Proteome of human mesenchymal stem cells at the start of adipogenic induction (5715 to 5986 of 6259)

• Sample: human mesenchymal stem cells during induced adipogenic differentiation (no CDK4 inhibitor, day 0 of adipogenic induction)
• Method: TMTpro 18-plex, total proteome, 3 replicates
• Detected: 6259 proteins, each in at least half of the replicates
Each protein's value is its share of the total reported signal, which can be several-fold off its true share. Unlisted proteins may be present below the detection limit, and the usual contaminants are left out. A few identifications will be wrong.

5715. Costars family protein ABRACL (ABRACL) [Q9P1F3] | 14 ppm
5716. Arf-GAP with Rho-GAP domain, ANK repeat and PH domain-containing protein 3 (ARAP3) [Q8WWN8] | 14 ppm
5717. Serine/threonine-protein kinase LMTK2 (LMTK2) [Q8IWU2] | 14 ppm
5718. Dehydrogenase/reductase SDR family member 1 (DHRS1) [Q96LJ7] | 14 ppm
5719. Serine/threonine-protein kinase 16 (STK16) [O75716] | 14 ppm
5720. Beta-sarcoglycan (SGCB) [Q16585] | 14 ppm
5721. Rab-like protein 2A (RABL2A) [Q9UBK7] | 14 ppm
5722. PHD finger protein 20-like protein 1 (PHF20L1) [A8MW92] | 14 ppm
5723. Chimeric ERCC6-PGBD3 protein (ERCC6) [P0DP91] | 14 ppm
5724. Protein Spindly (SPDL1) [Q96EA4] | 14 ppm
5725. Uncharacterized protein KIAA2013 (KIAA2013) [Q8IYS2] | 14 ppm
5726. Protein cholesin (CHLSN) [Q9BRJ6] | 14 ppm
5727. Torsin-3A (TOR3A) [Q9H497] | 14 ppm
5728. Large ribosomal subunit protein bL21m (MRPL21) [Q7Z2W9] | 14 ppm
5729. Transcription factor SPT20 homolog (SUPT20H) [Q8NEM7] | 14 ppm
5730. Hypoxia-inducible factor 1-alpha inhibitor (HIF1AN) [Q9NWT6] | 14 ppm
5731. Deoxynucleotidyltransferase terminal-interacting protein 1 (DNTTIP1) [Q9H147] | 14 ppm
5732. A-kinase anchor protein 8-like (AKAP8L) [Q9ULX6] | 14 ppm
5733. Glucocorticoid modulatory element-binding protein 1 (GMEB1) [Q9Y692] | 14 ppm
5734. Protein kinase C eta type (PRKCH) [P24723] | 14 ppm
5735. PWWP domain-containing protein 2A (PWWP2A) [Q96N64] | 14 ppm
5736. Ribonuclease P protein subunit p25 (RPP25) [Q9BUL9] | 14 ppm
5737. Cilia- and flagella-associated protein 47 (CFAP47) [Q6ZTR5] | 14 ppm
5738. DnaJ homolog subfamily B member 2 (DNAJB2) [P25686] | 13 ppm
5739. Adenosine 5'-monophosphoramidase HINT2 (HINT2) [Q9BX68] | 13 ppm
5740. Phosphatidate cytidylyltransferase 2 (CDS2) [O95674] | 13 ppm
5741. Actin remodeling regulator NHS (NHS) [Q6T4R5] | 13 ppm
5742. Neurofilament heavy polypeptide (NEFH) [P12036] | 13 ppm
5743. Xaa-Pro dipeptidase (PEPD) [P12955] | 13 ppm
5744. Alpha-internexin (INA) [Q16352] | 13 ppm
5745. Caspase-5 (CASP5) [P51878] | 13 ppm
5746. Small ribosomal subunit protein mS34 (MRPS34) [P82930] | 13 ppm
5747. DNA-directed RNA polymerase III subunit RPC7 (POLR3G) [O15318] | 13 ppm
5748. Tripartite motif-containing protein 14 (TRIM14) [Q14142] | 13 ppm
5749. Ubiquitin domain-containing protein 1 (UBTD1) [Q9HAC8] | 13 ppm
5750. YTH domain-containing family protein 3 (YTHDF3) [Q7Z739] | 13 ppm
5751. E3 ubiquitin-protein ligase UHRF1 (UHRF1) [Q96T88] | 13 ppm
5752. DNA dC->dU-editing enzyme APOBEC-3C (APOBEC3C) [Q9NRW3] | 13 ppm
5753. Nucleolar protein 3 (NOL3) [O60936] | 13 ppm
5754. Myotubularin (MTM1) [Q13496] | 13 ppm
5755. Rho-related GTP-binding protein RhoQ (RHOQ) [P17081] | 13 ppm
5756. Oligosaccharyltransferase complex subunit OSTC (OSTC) [Q9NRP0] | 13 ppm
5757. Metallothionein-1B (MT1B) [P07438] | 13 ppm
5758. Biogenesis of lysosome-related organelles complex 1 subunit 1 (BLOC1S1) [P78537] | 13 ppm
5759. 18S rRNA aminocarboxypropyltransferase (TSR3) [Q9UJK0] | 13 ppm
5760. Transcription initiation factor TFIID subunit 1 (TAF1) [P21675] | 13 ppm
5761. Phosphatidylinositol 4,5-bisphosphate 3-kinase catalytic subunit beta isoform (PIK3CB) [P42338] | 13 ppm
5762. Proline-rich protein PRCC (PRCC) [Q92733] | 13 ppm
5763. Mitochondrial tRNA methylthiotransferase CDK5RAP1 (CDK5RAP1) [Q96SZ6] | 13 ppm
5764. Stromal cell-derived factor 2-like protein 1 (SDF2L1) [Q9HCN8] | 13 ppm
5765. Protein 4.1 (EPB41) [P11171] | 13 ppm
5766. Autophagy-related protein 9A (ATG9A) [Q7Z3C6] | 13 ppm
5767. Lebercilin (LCA5) [Q86VQ0] | 13 ppm
5768. Guanine nucleotide-binding protein subunit beta-like protein 1 (GNB1L) [Q9BYB4] | 13 ppm
5769. Palmitoyltransferase ZDHHC18 (ZDHHC18) [Q9NUE0] | 13 ppm
5770. Threonine--tRNA ligase, mitochondrial (TARS2) [Q9BW92] | 13 ppm
5771. Apoptosis-associated speck-like protein containing a CARD (PYCARD) [Q9ULZ3] | 13 ppm
5772. GPI alpha-1,4-mannosyltransferase I, stabilizing subunit (PIGX) [Q8TBF5] | 13 ppm
5773. Cytohesin-2 (CYTH2) [Q99418] | 13 ppm
5774. Platelet endothelial aggregation receptor 1 (PEAR1) [Q5VY43] | 13 ppm
5775. DnaJ homolog subfamily B member 6 (DNAJB6) [O75190] | 13 ppm
5776. Centriolar coiled-coil protein of 110 kDa (CCP110) [O43303] | 13 ppm
5777. StAR-related lipid transfer protein 9 (STARD9) [Q9P2P6] | 13 ppm
5778. Transcription initiation factor TFIID subunit 9 (TAF9) [Q16594] | 13 ppm
5779. Forkhead box protein P4 (FOXP4) [Q8IVH2] | 13 ppm
5780. Serine hydroxymethyltransferase, cytosolic (SHMT1) [P34896] | 13 ppm
5781. E3 ubiquitin-protein ligase rififylin (RFFL) [Q8WZ73] | 13 ppm
5782. Regulator of G-protein signaling 20 (RGS20) [O76081] | 13 ppm
5783. Acyl-CoA dehydrogenase family member 10 (ACAD10) [Q6JQN1] | 13 ppm
5784. Phosphatidylinositol-3,5-bisphosphate 3-phosphatase MTMR2 (MTMR2) [Q13614] | 13 ppm
5785. Probable RNA-binding protein EIF1AD (EIF1AD) [Q8N9N8] | 13 ppm
5786. Branched-chain alpha-ketoacid dehydrogenase kinase (BCKDK) [O14874] | 13 ppm
5787. Transcription factor COE3 (EBF3) [Q9H4W6] | 13 ppm
5788. ABC-type organic anion transporter ABCA8 (ABCA8) [O94911] | 13 ppm
5789. DnaJ homolog subfamily B member 9 (DNAJB9) [Q9UBS3] | 13 ppm
5790. BTB/POZ domain-containing protein 2 (BTBD2) [Q9BX70] | 13 ppm
5791. ARL14 effector protein (ARL14EP) [Q8N8R7] | 13 ppm
5792. Microfibrillar-associated protein 2 (MFAP2) [P55001] | 13 ppm
5793. Xylosyltransferase 1 (XYLT1) [Q86Y38] | 13 ppm
5794. Katanin p60 ATPase-containing subunit A1 (KATNA1) [O75449] | 13 ppm
5795. F-box/WD repeat-containing protein 8 (FBXW8) [Q8N3Y1] | 13 ppm
5796. Tyrosine-protein kinase Fer (FER) [P16591] | 13 ppm
5797. WD repeat and FYVE domain-containing protein 2 (WDFY2) [Q96P53] | 12 ppm
5798. BTB/POZ domain-containing adapter for CUL3-mediated RhoA degradation protein 2 (TNFAIP1) [Q13829] | 12 ppm
5799. Dolichyl-diphosphooligosaccharide--protein glycosyltransferase subunit DAD1 (DAD1) [P61803] | 12 ppm
5800. Transmembrane protein 200A (TMEM200A) [Q86VY9] | 12 ppm
5801. Small nuclear ribonucleoprotein E (SNRPE) [P62304] | 12 ppm
5802. Non-selective voltage-gated ion channel VDAC3 (VDAC3) [Q9Y277] | 12 ppm
5803. All trans-polyprenyl-diphosphate synthase PDSS2 (PDSS2) [Q86YH6] | 12 ppm
5804. T-cell immunomodulatory protein (ITFG1) [Q8TB96] | 12 ppm
5805. Hemicentin-1 (HMCN1) [Q96RW7] | 12 ppm
5806. Zinc finger protein 703 (ZNF703) [Q9H7S9] | 12 ppm
5807. Tetratricopeptide repeat protein 7B (TTC7B) [Q86TV6] | 12 ppm
5808. Selenoprotein M (SELENOM) [Q8WWX9] | 12 ppm
5809. Transmembrane and coiled-coil domain-containing protein 6 (TMCO6) [Q96DC7] | 12 ppm
5810. Acid ceramidase (ASAH1) [Q13510] | 12 ppm
5811. Zinc finger protein 512 (ZNF512) [Q96ME7] | 12 ppm
5812. Guanine nucleotide exchange factor for Rab-3A (RAB3IL1) [Q8TBN0] | 12 ppm
5813. Cyclin-dependent kinase 2 (CDK2) [P24941] | 12 ppm
5814. Eukaryotic translation initiation factor 1 (EIF1) [P41567] | 12 ppm
5815. Serine/threonine-protein kinase WNK3 (WNK3) [Q9BYP7] | 12 ppm
5816. Tumor protein p63-regulated gene 1-like protein (TPRG1L) [Q5T0D9] | 12 ppm
5817. Liprin-alpha-2 (PPFIA2) [O75334] | 12 ppm
5818. Zinc finger FYVE domain-containing protein 21 (ZFYVE21) [Q9BQ24] | 12 ppm
5819. E3 ubiquitin-protein ligase RNF135 (RNF135) [Q8IUD6] | 12 ppm
5820. Core histone macro-H2A.2 (MACROH2A2) [Q9P0M6] | 12 ppm
5821. Palmitoyl-protein thioesterase ABHD10, mitochondrial (ABHD10) [Q9NUJ1] | 12 ppm
5822. Protein INSYN2B (INSYN2B) [A6NMK8] | 12 ppm
5823. Zinc finger protein 346 (ZNF346) [Q9UL40] | 12 ppm
5824. Nuclease EXOG, mitochondrial (EXOG) [Q9Y2C4] | 12 ppm
5825. Tubulin alpha-3D chain (TUBA3D) [P0DPH8] | 12 ppm
5826. NAD-dependent protein deacetylase sirtuin-1 (SIRT1) [Q96EB6] | 12 ppm
5827. UPF0711 protein C18orf21 (C18orf21) [Q32NC0] | 12 ppm
5828. Partner of Y14 and mago (PYM1) [Q9BRP8] | 12 ppm
5829. Pleckstrin homology domain-containing family O member 1 (PLEKHO1) [Q53GL0] | 12 ppm
5830. Retrotransposon Gag-like protein 8C (RTL8C) [A6ZKI3] | 12 ppm
5831. Protocadherin-16 (DCHS1) [Q96JQ0] | 12 ppm
5832. Ribose-phosphate pyrophosphokinase 3 (PRPS1L1) [P21108] | 12 ppm
5833. Malonyl-CoA-acyl carrier protein transacylase, mitochondrial (MCAT) [Q8IVS2] | 12 ppm
5834. Alpha-L-iduronidase (IDUA) [P35475] | 12 ppm
5835. Importin subunit alpha-6 (KPNA5) [O15131] | 12 ppm
5836. Mitogen-activated protein kinase kinase kinase 5 (MAP3K5) [Q99683] | 12 ppm
5837. Glutathione S-transferase Mu 4 (GSTM4) [Q03013] | 12 ppm
5838. TRAF2 and NCK-interacting protein kinase (TNIK) [Q9UKE5] | 12 ppm
5839. Serine/threonine-protein kinase 11-interacting protein (STK11IP) [Q8N1F8] | 12 ppm
5840. PAX-interacting protein 1 (PAXIP1) [Q6ZW49] | 12 ppm
5841. 5'-3' exonuclease PLD3 (PLD3) [Q8IV08] | 12 ppm
5842. Mediator of RNA polymerase II transcription subunit 21 (MED21) [Q13503] | 12 ppm
5843. tRNA (adenine(58)-N(1))-methyltransferase catalytic subunit TRMT61A (TRMT61A) [Q96FX7] | 12 ppm
5844. Catenin alpha-2 (CTNNA2) [P26232] | 12 ppm
5845. EF-hand calcium-binding domain-containing protein 14 (EFCAB14) [O75071] | 12 ppm
5846. Serine/threonine-protein kinase D1 (PRKD1) [Q15139] | 12 ppm
5847. Complement factor B (CFB) [P00751] | 12 ppm
5848. Mitochondrial genome maintenance exonuclease 1 (MGME1) [Q9BQP7] | 12 ppm
5849. NFATC2-interacting protein (NFATC2IP) [Q8NCF5] | 12 ppm
5850. Mitoguardin 2 (MIGA2) [Q7L4E1] | 12 ppm
5851. Next to BRCA1 gene 1 protein (NBR1) [Q14596] | 12 ppm
5852. Thymocyte selection-associated high mobility group box protein TOX (TOX) [O94900] | 12 ppm
5853. Tumor necrosis factor receptor superfamily member 12A (TNFRSF12A) [Q9NP84] | 12 ppm
5854. DENN domain-containing protein 2B (DENND2B) [P78524] | 11 ppm
5855. E3 ubiquitin-protein ligase COP1 (COP1) [Q8NHY2] | 11 ppm
5856. Kidney mitochondrial carrier protein 1 (SLC25A30) [Q5SVS4] | 11 ppm
5857. Integrator complex assembly factor WDR73 (WDR73) [Q6P4I2] | 11 ppm
5858. Syndecan-1 (SDC1) [P18827] | 11 ppm
5859. DNA-directed RNA polymerases I, II, and III subunit RPABC1 (POLR2E) [P19388] | 11 ppm
5860. Alpha-N-acetylglucosaminidase (NAGLU) [P54802] | 11 ppm
5861. Transcription elongation factor A protein 2 (TCEA2) [Q15560] | 11 ppm
5862. Pseudouridylate synthase PUS7L (PUS7L) [Q9H0K6] | 11 ppm
5863. Metalloprotease TIKI1 (TRABD2A) [Q86V40] | 11 ppm
5864. Polyunsaturated fatty acid lipoxygenase ALOX15B (ALOX15B) [O15296] | 11 ppm
5865. CXXC-type zinc finger protein 1 (CXXC1) [Q9P0U4] | 11 ppm
5866. Sorting nexin-13 (SNX13) [Q9Y5W8] | 11 ppm
5867. Nuclear factor of activated T-cells, cytoplasmic 1 (NFATC1) [O95644] | 11 ppm
5868. Guanine nucleotide-binding protein subunit alpha-11 (GNA11) [P29992] | 11 ppm
5869. Transcription factor Gibbin (AHDC1) [Q5TGY3] | 11 ppm
5870. DNA polymerase epsilon subunit 3 (POLE3) [Q9NRF9] | 11 ppm
5871. Actin-related protein 6 (ACTR6) [Q9GZN1] | 11 ppm
5872. NF-kappa-B inhibitor epsilon (NFKBIE) [O00221] | 11 ppm
5873. Centromere protein T (CENPT) [Q96BT3] | 11 ppm
5874. RNA-binding protein 4B (RBM4B) [Q9BQ04] | 11 ppm
5875. Aurora kinase B (AURKB) [Q96GD4] | 11 ppm
5876. Dual specificity protein phosphatase 23 (DUSP23) [Q9BVJ7] | 11 ppm
5877. Glycosaminoglycan xylosylkinase (FAM20B) [O75063] | 11 ppm
5878. RNA-binding E3 ubiquitin-protein ligase MEX3C (MEX3C) [Q5U5Q3] | 11 ppm
5879. Nucleolus and neural progenitor protein (NEPRO) [Q6NW34] | 11 ppm
5880. Dynein axonemal light chain 1 (DNAL1) [Q4LDG9] | 11 ppm
5881. Glucosamine-6-phosphate deaminase 2 (GNPDA2) [Q8TDQ7] | 11 ppm
5882. Tubulin polymerization-promoting protein family member 3 (TPPP3) [Q9BW30] | 11 ppm
5883. tRNA wybutosine-synthesizing protein 3 homolog (TYW3) [Q6IPR3] | 11 ppm
5884. Neogenin (NEO1) [Q92859] | 11 ppm
5885. Anaphase-promoting complex subunit 4 (ANAPC4) [Q9UJX5] | 11 ppm
5886. Glucose-induced degradation protein 4 homolog (GID4) [Q8IVV7] | 11 ppm
5887. Cell cycle control protein 50A (TMEM30A) [Q9NV96] | 11 ppm
5888. Large ribosomal subunit protein uL24 (RPL26) [P61254] | 11 ppm
5889. Erythroid differentiation-related factor 1 (EDRF1) [Q3B7T1] | 11 ppm
5890. Protein ELFN1 (ELFN1) [P0C7U0] | 11 ppm
5891. Nuclear transcription factor Y subunit beta (NFYB) [P25208] | 11 ppm
5892. Phospholipid-transporting ATPase IC (ATP8B1) [O43520] | 11 ppm
5893. Pantothenate kinase 2, mitochondrial (PANK2) [Q9BZ23] | 11 ppm
5894. Probable ATP-dependent RNA helicase DHX35 (DHX35) [Q9H5Z1] | 11 ppm
5895. Transcription elongation factor A protein-like 3 (TCEAL3) [Q969E4] | 11 ppm
5896. CDK2-associated and cullin domain-containing protein 1 (CACUL1) [Q86Y37] | 11 ppm
5897. N(6)-adenine-specific methyltransferase METTL4 (METTL4) [Q8N3J2] | 11 ppm
5898. Transcription elongation factor A protein-like 1 (TCEAL1) [Q15170] | 11 ppm
5899. 5'(3')-deoxyribonucleotidase, cytosolic type (NT5C) [Q8TCD5] | 11 ppm
5900. Forkhead box protein O3 (FOXO3) [O43524] | 11 ppm
5901. Zinc finger protein 629 (ZNF629) [Q9UEG4] | 11 ppm
5902. Acyl-coenzyme A thioesterase MBLAC2 (MBLAC2) [Q68D91] | 11 ppm
5903. DNA-directed RNA polymerases I, II, and III subunit RPABC2 (POLR2F) [P61218] | 11 ppm
5904. MAM domain-containing glycosylphosphatidylinositol anchor protein 1 (MDGA1) [Q8NFP4] | 11 ppm
5905. Glucosamine-6-phosphate deaminase 1 (GNPDA1) [P46926] | 11 ppm
5906. Histone-lysine N-methyltransferase 2B (KMT2B) [Q9UMN6] | 11 ppm
5907. Histone-lysine N-methyltransferase SETD1B (SETD1B) [Q9UPS6] | 11 ppm
5908. Neurotrypsin (PRSS12) [P56730] | 11 ppm
5909. THO complex subunit 6 (THOC6) [Q86W42] | 11 ppm
5910. Mitogen-activated protein kinase 8 (MAPK8) [P45983] | 11 ppm
5911. Histone-lysine N-methyltransferase NSD2 (NSD2) [O96028] | 11 ppm
5912. Centrosome and spindle pole-associated protein 1 (CSPP1) [Q1MSJ5] | 11 ppm
5913. Arsenite methyltransferase (AS3MT) [Q9HBK9] | 11 ppm
5914. Probable D-lactate dehydrogenase, mitochondrial (LDHD) [Q86WU2] | 11 ppm
5915. N-acetylglucosamine-1-phosphotransferase subunit gamma (GNPTG) [Q9UJJ9] | 10 ppm
5916. Rab11 family-interacting protein 2 (RAB11FIP2) [Q7L804] | 10 ppm
5917. Solute carrier family 22 member 4 (SLC22A4) [Q9H015] | 10 ppm
5918. A disintegrin and metalloproteinase with thrombospondin motifs 15 (ADAMTS15) [Q8TE58] | 10 ppm
5919. Zinc finger FYVE domain-containing protein 9 (ZFYVE9) [O95405] | 10 ppm
5920. Ankyrin repeat and SOCS box protein 1 (ASB1) [Q9Y576] | 10 ppm
5921. Toll-like receptor 3 (TLR3) [O15455] | 10 ppm
5922. Histone H2A type 1-D (H2AC7) [P20671] | 10 ppm
5923. Nucleoside diphosphate kinase 6 (NME6) [O75414] | 10 ppm
5924. Transcription factor Sp1 (SP1) [P08047] | 10 ppm
5925. Bifunctional epoxide hydrolase 2 (EPHX2) [P34913] | 10 ppm
5926. WD repeat, SAM and U-box domain-containing protein 1 (WDSUB1) [Q8N9V3] | 10 ppm
5927. Oxidized purine nucleoside triphosphate hydrolase (NUDT1) [P36639] | 10 ppm
5928. Sodium channel protein type 9 subunit alpha (SCN9A) [Q15858] | 10 ppm
5929. Little elongation complex subunit 1 (ICE1) [Q9Y2F5] | 10 ppm
5930. Coiled-coil domain-containing protein 32 (CCDC32) [Q9BV29] | 10 ppm
5931. Protein lin-7 homolog A (LIN7A) [O14910] | 10 ppm
5932. DDB1- and CUL4-associated factor 11 (DCAF11) [Q8TEB1] | 10 ppm
5933. Transcription factor Sp3 (SP3) [Q02447] | 10 ppm
5934. Ephrin type-A receptor 2 (EPHA2) [P29317] | 10 ppm
5935. Cystine/glutamate transporter (SLC7A11) [Q9UPY5] | 10 ppm
5936. Serine racemase (SRR) [Q9GZT4] | 10 ppm
5937. Cysteine-rich secretory protein LCCL domain-containing 2 (CRISPLD2) [Q9H0B8] | 10 ppm
5938. Ataxin-7 (ATXN7) [O15265] | 10 ppm
5939. Calcineurin B homologous protein 1 (CHP1) [Q99653] | 10 ppm
5940. RNA-binding protein 7 (RBM7) [Q9Y580] | 10 ppm
5941. Origin recognition complex subunit 2 (ORC2) [Q13416] | 10 ppm
5942. Sentrin-specific protease 2 (SENP2) [Q9HC62] | 10 ppm
5943. Zinc finger E-box-binding homeobox 2 (ZEB2) [O60315] | 10 ppm
5944. Cadherin-4 (CDH4) [P55283] | 10 ppm
5945. ER membrane protein complex subunit 9 (EMC9) [Q9Y3B6] | 10 ppm
5946. Putative beta-actin-like protein 3 (POTEKP) [Q9BYX7] | 10 ppm
5947. Pygopus homolog 2 (PYGO2) [Q9BRQ0] | 10 ppm
5948. T-complex protein 1 subunit zeta-2 (CCT6B) [Q92526] | 9.9 ppm
5949. Coiled-coil domain-containing protein 69 (CCDC69) [A6NI79] | 9.9 ppm
5950. Tripartite motif-containing protein 2 (TRIM2) [Q9C040] | 9.9 ppm
5951. Sharpin (SHARPIN) [Q9H0F6] | 9.9 ppm
5952. V-type proton ATPase 116 kDa subunit a 2 (ATP6V0A2) [Q9Y487] | 9.8 ppm
5953. Amyloid beta precursor protein binding family B member 1 (APBB1) [O00213] | 9.8 ppm
5954. Cyclin-dependent kinase 11A (CDK11A) [Q9UQ88] | 9.8 ppm
5955. Adaptin ear-binding coat-associated protein 2 (NECAP2) [Q9NVZ3] | 9.8 ppm
5956. Metallothionein-1X (MT1X) [P80297] | 9.8 ppm
5957. Insulin-like growth factor 1 receptor (IGF1R) [P08069] | 9.8 ppm
5958. A-kinase anchor protein 5 (AKAP5) [P24588] | 9.8 ppm
5959. Codanin-1 (CDAN1) [Q8IWY9] | 9.8 ppm
5960. mRNA (2'-O-methyladenosine-N(6)-)-methyltransferase (PCIF1) [Q9H4Z3] | 9.7 ppm
5961. H/ACA ribonucleoprotein complex subunit 3 (NOP10) [Q9NPE3] | 9.7 ppm
5962. Ras-related C3 botulinum toxin substrate 3 (RAC3) [P60763] | 9.7 ppm
5963. NADH-ubiquinone oxidoreductase chain 1 (MT-ND1) [P03886] | 9.7 ppm
5964. Protein-associating with the carboxyl-terminal domain of ezrin (SCYL3) [Q8IZE3] | 9.7 ppm
5965. E3 SUMO-protein ligase ZNF451 (ZNF451) [Q9Y4E5] | 9.7 ppm
5966. Probable ATP-dependent RNA helicase DHX40 (DHX40) [Q8IX18] | 9.6 ppm
5967. Ras-related C3 botulinum toxin substrate 1 (RAC1) [P63000] | 9.6 ppm
5968. RE1-silencing transcription factor (REST) [Q13127] | 9.6 ppm
5969. Leucine-rich repeat-containing protein 28 (LRRC28) [Q86X40] | 9.6 ppm
5970. Kelch-like protein 4 (KLHL4) [Q9C0H6] | 9.6 ppm
5971. Neural cell adhesion molecule 2 (NCAM2) [O15394] | 9.5 ppm
5972. Casein kinase I isoform gamma-2 (CSNK1G2) [P78368] | 9.5 ppm
5973. DNA repair protein complementing XP-A cells (XPA) [P23025] | 9.5 ppm
5974. GPI-anchor transamidase component PIGU (PIGU) [Q9H490] | 9.5 ppm
5975. Ankyrin repeat domain-containing protein 62 (ANKRD62) [A6NC57] | 9.5 ppm
5976. Putative RNA-binding protein 15B (RBM15B) [Q8NDT2] | 9.5 ppm
5977. Actin-binding protein WASF1 (WASF1) [Q92558] | 9.5 ppm
5978. GRAM domain-containing protein 2B (GRAMD2B) [Q96HH9] | 9.4 ppm
5979. Succinate dehydrogenase assembly factor 3, mitochondrial (SDHAF3) [Q9NRP4] | 9.4 ppm
5980. G-protein coupled receptor 176 (GPR176) [Q14439] | 9.4 ppm
5981. Zinc finger protein 235 (ZNF235) [Q14590] | 9.4 ppm
5982. Non-structural maintenance of chromosomes element 4 homolog A (NSMCE4A) [Q9NXX6] | 9.4 ppm
5983. BRISC and BRCA1-A complex member 2 (BABAM2) [Q9NXR7] | 9.3 ppm
5984. Alpha-mannosidase 2x (MAN2A2) [P49641] | 9.3 ppm
5985. Tubulin beta-8 chain (TUBB8) [Q3ZCM7] | 9.3 ppm
5986. Phosphatidylcholine:ceramide cholinephosphotransferase 2 (SGMS2) [Q8NHU3] | 9.2 ppm